# Arabidopsis thaliana Quinoprotein amine dehydrogenase, beta chain-like RIC1-like guanyl-nucleotide exchange factor (At3g61480) [A0A1I9LQF4]

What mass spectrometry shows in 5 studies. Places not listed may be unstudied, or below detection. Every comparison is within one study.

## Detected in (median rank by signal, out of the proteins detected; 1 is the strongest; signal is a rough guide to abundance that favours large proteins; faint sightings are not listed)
whole plant: #3600 of 10000 (1 study)
root: #3700 of 7100 (2 studies, 3600 to 3800)
seed: #4300 of 7800 (1 study)

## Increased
imbibed (48 h) vs after-ripened seeds, monosomal fraction [seeds of Arabidopsis thaliana accession Cvi-0]: 2.8-fold (n=3)